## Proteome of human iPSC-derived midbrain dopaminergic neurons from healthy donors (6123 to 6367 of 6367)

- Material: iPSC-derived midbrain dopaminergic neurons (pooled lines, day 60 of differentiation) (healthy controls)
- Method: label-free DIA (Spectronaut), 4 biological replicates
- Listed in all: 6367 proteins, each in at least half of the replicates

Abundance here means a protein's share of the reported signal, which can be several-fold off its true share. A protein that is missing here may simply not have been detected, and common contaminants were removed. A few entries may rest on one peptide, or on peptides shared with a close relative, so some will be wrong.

| Rank | Symbol | Name | Amount (ppm) |
| --- | --- | --- | --- |
| 6123 | AKAP7 | A-kinase anchor protein 7 isoform gamma | 2.8 |
| 6124 | ADCY6 | Adenylate cyclase type 6 | 2.8 |
| 6125 | SLC45A1 | Proton-associated sugar transporter A | 2.8 |
| 6126 | ULBP3 | UL16-binding protein 3 | 2.8 |
| 6127 | PRKCB | Protein kinase C beta type | 2.7 |
| 6128 | RPP40 | Ribonuclease P protein subunit p40 | 2.7 |
| 6129 | MRFAP1L2 | MORF4 family associated protein 1 like 2 | 2.7 |
| 6130 | PDE5A | cGMP-specific 3',5'-cyclic phosphodiesterase | 2.7 |
| 6131 | CNEP1R1 | Nuclear envelope phosphatase-regulatory subunit 1 | 2.7 |
| 6132 | FARP2 | FERM, ARHGEF and pleckstrin domain-containing protein 2 | 2.7 |
| 6133 | EFEMP1 | EGF-containing fibulin-like extracellular matrix protein 1 | 2.7 |
| 6134 | FAM118A | Protein FAM118A | 2.7 |
| 6135 | PHF3 | PHD finger protein 3 | 2.7 |
| 6136 | C3orf38 | Uncharacterized protein C3orf38 | 2.7 |
| 6137 | AMFR | E3 ubiquitin-protein ligase AMFR | 2.7 |
| 6138 | TELO2 | Telomere length regulation protein TEL2 homolog | 2.6 |
| 6139 | CDH17 | Cadherin-17 | 2.6 |
| 6140 | NSMCE3 | Non-structural maintenance of chromosomes element 3 homolog | 2.6 |
| 6141 | RXRB | Retinoic acid receptor RXR-beta | 2.6 |
| 6142 | MAB21L1/MAB21L2 | Putative nucleotidyltransferase MAB21L1 | 2.6 |
| 6143 | AFTPH | Aftiphilin | 2.5 |
| 6144 | DDX21 | Nucleolar RNA helicase 2 | 2.5 |
| 6145 | ZC3H13 | Zinc finger CCCH domain-containing protein 13 | 2.5 |
| 6146 | ANKRD16 | Ankyrin repeat domain-containing protein 16 | 2.5 |
| 6147 | RFX1 | MHC class II regulatory factor RFX1 | 2.5 |
| 6148 | SLC26A2 | Sulfate transporter | 2.5 |
| 6149 | HPD | 4-hydroxyphenylpyruvate dioxygenase | 2.5 |
| 6150 | GPD1 | Glycerol-3-phosphate dehydrogenase [NAD(+)], cytoplasmic | 2.5 |
| 6151 | XKR4 | XK-related protein 4 | 2.5 |
| 6152 | RYBP | RING1 and YY1-binding protein | 2.4 |
| 6153 | SP3 | Transcription factor Sp3 | 2.4 |
| 6154 | RASAL2 | Ras GTPase-activating protein nGAP | 2.4 |
| 6155 | RPL37 | Large ribosomal subunit protein eL37 | 2.4 |
| 6156 | DCAF1 | DDB1- and CUL4-associated factor 1 | 2.4 |
| 6157 | SNX21 | Sorting nexin-21 | 2.4 |
| 6158 | ZFHX3 | Zinc finger homeobox protein 3 | 2.4 |
| 6159 | CKMT2 | Creatine kinase S-type, mitochondrial | 2.3 |
| 6160 | NGEF | Ephexin-1 | 2.3 |
| 6161 | STAT5A | Signal transducer and activator of transcription 5A | 2.3 |
| 6162 | AKAP11 | A-kinase anchor protein 11 | 2.3 |
| 6163 | APBA2 | Amyloid-beta A4 precursor protein-binding family A member 2 | 2.3 |
| 6164 | SLC25A15 | Mitochondrial ornithine transporter 1 | 2.3 |
| 6165 | BNIP3 | BCL2/adenovirus E1B 19 kDa protein-interacting protein 3 | 2.3 |
| 6166 | OGFOD3 | 2-oxoglutarate and iron-dependent oxygenase domain-containing protein 3 | 2.3 |
| 6167 | RMDN2 | Regulator of microtubule dynamics protein 2 | 2.3 |
| 6168 | DEPTOR | DEP domain-containing mTOR-interacting protein | 2.3 |
| 6169 | BNC2 | Zinc finger protein basonuclin-2 | 2.3 |
| 6170 | RBM19 | Probable RNA-binding protein 19 | 2.3 |
| 6171 | AGO1 | Protein argonaute-1 | 2.2 |
| 6172 | ENTPD3 | Ectonucleoside triphosphate diphosphohydrolase 3 | 2.2 |
| 6173 | TENM4 | Teneurin-4 | 2.2 |
| 6174 | SEMA3E | Semaphorin-3E | 2.2 |
| 6175 | DAPK3 | Death-associated protein kinase 3 | 2.2 |
| 6176 | FGF12 | Fibroblast growth factor 12 | 2.2 |
| 6177 | PRKD2 | Serine/threonine-protein kinase D2 | 2.2 |
| 6178 | AMPD3 | AMP deaminase 3 | 2.2 |
| 6179 | EEPD1 | Endonuclease/exonuclease/phosphatase family domain-containing protein 1 | 2.2 |
| 6180 | HNRNPA1 | Heterogeneous nuclear ribonucleoprotein A1 | 2.2 |
| 6181 | C11orf96 | Uncharacterized protein C11orf96 | 2.2 |
| 6182 | RBCK1 | RanBP-type and C3HC4-type zinc finger-containing protein 1 | 2.1 |
| 6183 | LRIG3 | Leucine-rich repeats and immunoglobulin-like domains protein 3 | 2.1 |
| 6184 | DCAF5 | DDB1- and CUL4-associated factor 5 | 2.1 |
| 6185 | SRPK1 | SRSF protein kinase 1 | 2.1 |
| 6186 | SIDT1 | SID1 transmembrane family member 1 | 2.1 |
| 6187 | GAS7 | Growth arrest-specific protein 7 | 2.1 |
| 6188 | BTBD8 | BTB/POZ domain-containing protein 8 | 2.1 |
| 6189 | STX2 | Syntaxin-2 | 2.1 |
| 6190 | DKK2 | Dickkopf-related protein 2 | 2.1 |
| 6191 | MYBBP1A | Myb-binding protein 1A | 2.1 |
| 6192 | OGFOD2 | 2-oxoglutarate and iron-dependent oxygenase domain-containing protein 2 | 2.1 |
| 6193 | ABCC10 | ATP-binding cassette sub-family C member 10 | 2.1 |
| 6194 | SLC35F2 | Solute carrier family 35 member F2 | 2 |
| 6195 | PRSS8 | Prostasin | 2 |
| 6196 | PRMT7 | Protein arginine N-methyltransferase 7 | 2 |
| 6197 | C4A | Complement C4-A | 2 |
| 6198 | ZNF787 | Zinc finger protein 787 | 2 |
| 6199 | ATP5F1EP2 | ATP synthase subunit epsilon-like protein, mitochondrial | 2 |
| 6200 | HEATR5A | HEAT repeat-containing protein 5A | 2 |
| 6201 | CNOT4 | CCR4-NOT transcription complex subunit 4 | 2 |
| 6202 | CEBPZ | CCAAT/enhancer-binding protein zeta | 2 |
| 6203 | GSTT1 | Glutathione S-transferase theta-1 | 2 |
| 6204 | PLCB4 | 1-phosphatidylinositol 4,5-bisphosphate phosphodiesterase beta-4 | 1.9 |
| 6205 | GSTA1/GSTA2 | Glutathione S-transferase A1 | 1.9 |
| 6206 | WDR83OS | PAT complex subunit Asterix | 1.9 |
| 6207 | TMEM209 | Transmembrane protein 209 | 1.8 |
| 6208 | OSCP1 | Protein OSCP1 | 1.8 |
| 6209 | TCF12 | Transcription factor 12 | 1.8 |
| 6210 | FAM200C | Protein FAM200C | 1.8 |
| 6211 | SLC17A8 | Vesicular glutamate transporter 3 | 1.8 |
| 6212 | NIPBL | Nipped-B-like protein | 1.8 |
| 6213 | MTTP | Microsomal triglyceride transfer protein large subunit | 1.7 |
| 6214 | SMUG1 | Single-strand selective monofunctional uracil DNA glycosylase | 1.7 |
| 6215 | RBM7 | RNA-binding protein 7 | 1.7 |
| 6216 | MT-CO1 | Cytochrome c oxidase subunit 1 | 1.7 |
| 6217 | TPK1 | Thiamine pyrophosphokinase 1 | 1.7 |
| 6218 | RNF213 | E3 ubiquitin-protein ligase RNF213 | 1.7 |
| 6219 | JAG1 | Protein jagged-1 | 1.7 |
| 6220 | EDRF1 | Erythroid differentiation-related factor 1 | 1.7 |
| 6221 | IFT56 | Intraflagellar transport protein 56 | 1.7 |
| 6222 | RGS17 | Regulator of G-protein signaling 17 | 1.7 |
| 6223 | TCF4 | Transcription factor 4 | 1.7 |
| 6224 | TTC8 | Tetratricopeptide repeat protein 8 | 1.7 |
| 6225 | NT5E | 5'-nucleotidase | 1.7 |
| 6226 | RPS6KA4 | Ribosomal protein S6 kinase alpha-4 | 1.7 |
| 6227 | LPL | Lipoprotein lipase | 1.7 |
| 6228 | TRDMT1 | tRNA (cytosine(38)-C(5))-methyltransferase | 1.6 |
| 6229 | CCDC12 | Coiled-coil domain-containing protein 12 | 1.6 |
| 6230 | SPHK2 | Sphingosine kinase 2 | 1.6 |
| 6231 | MX1/MX2 | Interferon-induced GTP-binding protein Mx1 | 1.6 |
| 6232 | GPR155 | Lysosomal cholesterol signaling protein | 1.6 |
| 6233 | FLT1 | Vascular endothelial growth factor receptor 1 | 1.6 |
| 6234 | AZI2 | 5-azacytidine-induced protein 2 | 1.6 |
| 6235 | NOB1 | RNA-binding protein NOB1 | 1.6 |
| 6236 | PUS1 | Pseudouridylate synthase 1 homolog | 1.6 |
| 6237 | ITPR2 | Inositol 1,4,5-trisphosphate-gated calcium channel ITPR2 | 1.5 |
| 6238 | ATP11C | Phospholipid-transporting ATPase IG | 1.5 |
| 6239 | ANAPC4 | Anaphase-promoting complex subunit 4 | 1.5 |
| 6240 | LATS1 | Serine/threonine-protein kinase LATS1 | 1.5 |
| 6241 | GAS6 | Growth arrest-specific protein 6 | 1.5 |
| 6242 | ZBTB14 | Zinc finger and BTB domain-containing protein 14 | 1.5 |
| 6243 | MAZ | Myc-associated zinc finger protein | 1.4 |
| 6244 | WDR19 | WD repeat-containing protein 19 | 1.4 |
| 6245 | FBXW2 | F-box/WD repeat-containing protein 2 | 1.4 |
| 6246 | INTS2 | Integrator complex subunit 2 | 1.4 |
| 6247 | NEK3 | Serine/threonine-protein kinase Nek3 | 1.4 |
| 6248 | XPO6 | Exportin-6 | 1.4 |
| 6249 | ORC2 | Origin recognition complex subunit 2 | 1.4 |
| 6250 | GALNT6 | Polypeptide N-acetylgalactosaminyltransferase 6 | 1.4 |
| 6251 | POLR1B | DNA-directed RNA polymerase I subunit RPA2 | 1.4 |
| 6252 | MEIS1/MEIS2 | Homeobox protein Meis1 | 1.3 |
| 6253 | PUM3 | Pumilio homolog 3 | 1.3 |
| 6254 | MAP3K4 | Mitogen-activated protein kinase kinase kinase 4 | 1.3 |
| 6255 | C1QTNF6 | Complement C1q tumor necrosis factor-related protein 6 | 1.3 |
| 6256 | NPTX2 | Neuronal pentraxin-2 | 1.3 |
| 6257 | SCUBE1 | Signal peptide, CUB and EGF-like domain-containing protein 1 | 1.3 |
| 6258 | TINAGL1 | Tubulointerstitial nephritis antigen-like | 1.3 |
| 6259 | MED24 | Mediator of RNA polymerase II transcription subunit 24 | 1.3 |
| 6260 | SCGN | Secretagogin | 1.2 |
| 6261 | RBPMS | RNA-binding protein with multiple splicing | 1.2 |
| 6262 | FCHO2 | F-BAR domain only protein 2 | 1.2 |
| 6263 | FIBIN | Fin bud initiation factor homolog | 1.2 |
| 6264 | UBR3 | E3 ubiquitin-protein ligase UBR3 | 1.2 |
| 6265 | RRP12 | RRP12-like protein | 1.2 |
| 6266 | METTL5 | rRNA N(6)-adenosine-methyltransferase METTL5 | 1.1 |
| 6267 | SELENOO | Protein adenylyltransferase SelO, mitochondrial | 1.1 |
| 6268 | LIG4 | DNA ligase 4 | 1.1 |
| 6269 | NPRL2 | GATOR1 complex protein NPRL2 | 1.1 |
| 6270 | UNC13A | Protein unc-13 homolog A | 1.1 |
| 6271 | AKAP10 | A-kinase anchor protein 10, mitochondrial | 1.1 |
| 6272 | RGS6 | Regulator of G-protein signaling 6 | 1.1 |
| 6273 | MT1X | Metallothionein-1X | 1.1 |
| 6274 | WASH6P | WAS protein family homolog 6 | 1.1 |
| 6275 | ARSG | Arylsulfatase G | 1 |
| 6276 | BTAF1 | TATA-binding protein-associated factor 172 | 1 |
| 6277 | MPHOSPH10 | U3 small nucleolar ribonucleoprotein protein MPP10 | 1 |
| 6278 | HRH1 | Histamine H1 receptor | 1 |
| 6279 | ENPP2 | Autotaxin | 1 |
| 6280 | POLRMT | DNA-directed RNA polymerase, mitochondrial | 0.99 |
| 6281 | TRIM56 | E3 ubiquitin-protein ligase TRIM56 | 0.97 |
| 6282 | NWD2 | NACHT and WD repeat domain-containing protein 2 | 0.97 |
| 6283 | TMEM39A | Transmembrane protein 39A | 0.96 |
| 6284 | MINDY4 | Probable ubiquitin carboxyl-terminal hydrolase MINDY-4 | 0.95 |
| 6285 | POLR3C | DNA-directed RNA polymerase III subunit RPC3 | 0.92 |
| 6286 | DHRS4 | Dehydrogenase/reductase SDR family member 4 | 0.9 |
| 6287 | PEX13 | Peroxisomal membrane protein PEX13 | 0.9 |
| 6288 | DDX50 | ATP-dependent RNA helicase DDX50 | 0.9 |
| 6289 | OSBPL5 | Oxysterol-binding protein-related protein 5 | 0.89 |
| 6290 | ZNF814/ZNF264/ZNF749/… | Zinc finger protein 814 | 0.86 |
| 6291 | MIB1 | E3 ubiquitin-protein ligase MIB1 | 0.85 |
| 6292 | IFNGR1 | Interferon gamma receptor 1 | 0.85 |
| 6293 | OBSL1 | Obscurin-like protein 1 | 0.85 |
| 6294 | TARBP1 | tRNA (guanosine(18)-2'-O)-methyltransferase TARBP1 | 0.84 |
| 6295 | LINC02872 | Uncharacterized protein encoded by LINC02872 | 0.83 |
| 6296 | NCAPG | Condensin complex subunit 3 | 0.79 |
| 6297 | CASP2 | Caspase-2 | 0.77 |
| 6298 | PARP9 | Protein mono-ADP-ribosyltransferase PARP9 | 0.77 |
| 6299 | SDC4 | Syndecan-4 | 0.76 |
| 6300 | ZNG1F/ZNG1C/ZNG1E/… | Zinc-regulated GTPase metalloprotein activator 1F | 0.76 |
| 6301 | PIP5K1A | Phosphatidylinositol 4-phosphate 5-kinase type-1 alpha | 0.74 |
| 6302 | HPS6 | BLOC-2 complex member HPS6 | 0.7 |
| 6303 | MSH3 | DNA mismatch repair protein Msh3 | 0.69 |
| 6304 | HS6ST1 | Heparan-sulfate 6-O-sulfotransferase 1 | 0.69 |
| 6305 | HELZ | Probable helicase with zinc finger domain | 0.69 |
| 6306 | SUPT20H | Transcription factor SPT20 homolog | 0.65 |
| 6307 | FGF1 | Fibroblast growth factor 1 | 0.61 |
| 6308 | LHFPL4 | LHFPL tetraspan subfamily member 4 protein | 0.59 |
| 6309 | FBXO6 | F-box only protein 6 | 0.59 |
| 6310 | TMCO3 | Transmembrane and coiled-coil domain-containing protein 3 | 0.59 |
| 6311 | TMEM160 | Transmembrane protein 160 | 0.56 |
| 6312 | KLHL7 | Kelch-like protein 7 | 0.52 |
| 6313 | IFI35 | Interferon-induced 35 kDa protein | 0.52 |
| 6314 | PHKA2 | Phosphorylase b kinase regulatory subunit alpha, liver isoform | 0.5 |
| 6315 | PRKD1 | Serine/threonine-protein kinase D1 | 0.47 |
| 6316 | ST3GAL4 | CMP-N-acetylneuraminate-beta-galactosamide-alpha-2,3-sialyltransferase 4 | 0.47 |
| 6317 | PIGO | GPI ethanolamine phosphate transferase 3, catalytic subunit | 0.46 |
| 6318 | GDPD2 | Glycerophosphoinositol inositolphosphodiesterase GDPD2 | 0.45 |
| 6319 | CIAO3 | Cytosolic iron-sulfur assembly component 3 | 0.42 |
| 6320 | VRK1 | Serine/threonine-protein kinase VRK1 | 0.4 |
| 6321 | SPC25 | Kinetochore protein Spc25 | 0.4 |
| 6322 | SVEP1 | Sushi, von Willebrand factor type A, EGF and pentraxin domain-containing protein 1 | 0.4 |
| 6323 | LACC1 | Purine nucleoside phosphorylase LACC1 | 0.39 |
| 6324 | FAM210B | Protein FAM210B, mitochondrial | 0.36 |
| 6325 | RNF149 | E3 ubiquitin-protein ligase RNF149 | 0.36 |
| 6326 | IL13RA2 | Interleukin-13 receptor subunit alpha-2 | 0.35 |
| 6327 | FAM98C | Protein FAM98C | 0.34 |
| 6328 | ACP3 | Prostatic acid phosphatase | 0.34 |
| 6329 | KRIT1 | Krev interaction trapped protein 1 | 0.32 |
| 6330 | ITGB3 | Integrin beta-3 | 0.3 |
| 6331 | NAA16 | N-alpha-acetyltransferase 16, NatA auxiliary subunit | 0.3 |
| 6332 | CDAN1 | Codanin-1 | 0.29 |
| 6333 | MYH3 | Myosin-3 | 0.26 |
| 6334 | PTRH1 | Peptidyl-tRNA hydrolase | 0.25 |
| 6335 | GULP1 | PTB domain-containing engulfment adapter protein 1 | 0.25 |
| 6336 | SH3RF3 | E3 ubiquitin-protein ligase SH3RF3 | 0.24 |
| 6337 | RBM12B | RNA-binding protein 12B | 0.21 |
| 6338 | BMP1 | Bone morphogenetic protein 1 | 0.21 |
| 6339 | NOS1 | Nitric oxide synthase 1 | 0.21 |
| 6340 | RPL7L1 | Ribosomal protein uL30-like | 0.18 |
| 6341 | MT2A | Metallothionein-2 | 0.17 |
| 6342 | POP1 | Ribonucleases P/MRP protein subunit POP1 | 0.17 |
| 6343 | HPS5 | BLOC-2 complex member HPS5 | 0.16 |
| 6344 | TTI1 | TELO2-interacting protein 1 homolog | 0.14 |
| 6345 | PRKCZ | Protein kinase C zeta type | 0.14 |
| 6346 | PDE1C | Dual specificity calcium/calmodulin-dependent 3',5'-cyclic nucleotide phosphodiesterase 1C | 0.13 |
| 6347 | CLMN | Calmin | 0.11 |
| 6348 | CASC3 | Protein CASC3 | 0.1 |
| 6349 | PDE8A | High affinity cAMP-specific and IBMX-insensitive 3',5'-cyclic phosphodiesterase 8A | 0.095 |
| 6350 | HMGXB4 | HMG domain-containing protein 4 | 0.078 |
| 6351 | KYNU | Kynureninase | 0.077 |
| 6352 | CDH3 | Cadherin-3 | 0.077 |
| 6353 | CDKN2A | Cyclin-dependent kinase inhibitor 2A | 0.051 |
| 6354 | SLC35A2 | UDP-galactose translocator | 0.019 |
| 6355 | RASSF5 | Ras association domain-containing protein 5 | 0.0041 |
| 6356 | MED17 | Mediator of RNA polymerase II transcription subunit 17 | 0.0041 |
| 6357 | BHMT | Betaine--homocysteine S-methyltransferase 1 | 0.0037 |
| 6358 | DFFB | DNA fragmentation factor subunit beta | 0.0036 |
| 6359 | PNMA8A | Paraneoplastic antigen-like protein 8A | 0.0035 |
| 6360 | UNC5B | Netrin receptor UNC5B | 0.0035 |
| 6361 | PBX3 | Pre-B-cell leukemia transcription factor 3 | 0.0035 |
| 6362 | EPHA2 | Ephrin type-A receptor 2 | 0.0034 |
| 6363 | SLC18A3 | Vesicular acetylcholine transporter | 0.0031 |
| 6364 | CLN6 | Ceroid-lipofuscinosis neuronal protein 6 | 0.0031 |
| 6365 | NR1H3 | Oxysterols receptor LXR-alpha | 0.003 |
| 6366 | PRODH | Proline dehydrogenase 1, mitochondrial | 0.0029 |
| 6367 | ST7 | Suppressor of tumorigenicity 7 protein | 0.0019 |